PE 15:0_22:6

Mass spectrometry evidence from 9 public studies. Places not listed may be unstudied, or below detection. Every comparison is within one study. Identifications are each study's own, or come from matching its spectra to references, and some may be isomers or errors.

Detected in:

- liver (Mus musculus) — 4 studies
- skeletal muscle (Danio rerio) — 1 study
- MCF-7 cells (Homo sapiens) — 1 study
- A549 cells (Homo sapiens) — 1 study
- heart (Mus musculus) — 1 study
- liver tumor (Mus musculus) — 1 study
- brain (Mus musculus) — 1 study

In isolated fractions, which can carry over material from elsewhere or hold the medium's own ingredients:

- heart, mitochondria (Mus musculus) — 1 study

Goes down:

- liver of 8-10 week old male C57BL/6J mice; Fads2 knockout vs wild type: 1.7× (n=3)
- liver of pregnant mice at gestational day 17; LPS (5 h) vs vehicle: 1.6× (n=7)